TUBB2A, Tubulin beta chain in Equus caballus

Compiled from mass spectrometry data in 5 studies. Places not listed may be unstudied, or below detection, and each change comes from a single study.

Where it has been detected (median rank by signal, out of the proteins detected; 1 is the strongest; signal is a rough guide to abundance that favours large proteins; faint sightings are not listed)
* uterine fluid | rank 15 of 360 (1 study)
* sperm | rank 34 of 190 (2 studies, 34 to 35)
* yolk sac fluid | rank 79 of 660 (1 study)
* synovial fluid | rank 170 of 670 (1 study)

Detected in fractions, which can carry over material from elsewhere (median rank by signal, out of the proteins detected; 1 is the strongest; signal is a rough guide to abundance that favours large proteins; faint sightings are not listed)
* superficial digital flexor tendon, interfascicular matrix | rank 39 of 370 (1 study)
* superficial digital flexor tendon, fascicles | rank 43 of 230 (1 study)